Title: Alloisoleucine

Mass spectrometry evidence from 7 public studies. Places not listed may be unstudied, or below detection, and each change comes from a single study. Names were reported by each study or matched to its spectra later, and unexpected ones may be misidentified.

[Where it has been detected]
* blood plasma (Homo sapiens); 2 studies
* blood serum (Homo sapiens); 1 study
* feces (Homo sapiens); 1 study
* cerebral cortex (Mus musculus); 1 study
* CD4+ T cells (Mus musculus); 1 study
* hippocampus (Rattus norvegicus); 1 study
* hypothalamus (Rattus norvegicus); 1 study
* kidney (Rattus norvegicus); 1 study
* liver (Rattus norvegicus); 1 study

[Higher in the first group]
* gestational diabetes vs healthy pregnancy [blood plasma of pregnant women]: 1.8x (n=20)